# RHTO_00826 – DUF221 domain containing protein, Rhodotorula toruloides [M7WPS8]

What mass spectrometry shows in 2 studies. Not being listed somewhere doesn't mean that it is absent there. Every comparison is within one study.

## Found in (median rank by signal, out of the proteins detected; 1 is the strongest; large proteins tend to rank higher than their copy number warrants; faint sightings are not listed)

- cultured cells  #1300 of 3000 (2 studies, 580 to 2100)

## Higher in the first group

- 120 h stationary phase vs 48 h exponential phase [Rhodotorula toruloides cells grown on xylose in batch bioreactors]: 4.1x (n=3)
- 168 h late stationary phase vs 48 h exponential phase [Rhodotorula toruloides cells grown on xylose in batch bioreactors]: 4x (n=3)